## Hordeum vulgare F2D0U3 – Predicted protein

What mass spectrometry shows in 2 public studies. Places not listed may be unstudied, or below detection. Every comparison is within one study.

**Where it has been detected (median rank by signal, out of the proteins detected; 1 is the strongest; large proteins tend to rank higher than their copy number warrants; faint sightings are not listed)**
  shoot: rank 520 of 1800 (1 study)
  root: rank 730 of 1900 (1 study)
  root tip: rank 1800 of 3900 (1 study)

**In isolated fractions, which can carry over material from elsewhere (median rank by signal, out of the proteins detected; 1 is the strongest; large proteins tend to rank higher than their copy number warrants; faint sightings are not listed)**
  root tip, chromosome-depleted fraction: rank 570 of 4200 (1 study)
  root tip, chromosomes: rank 750 of 3400 (1 study)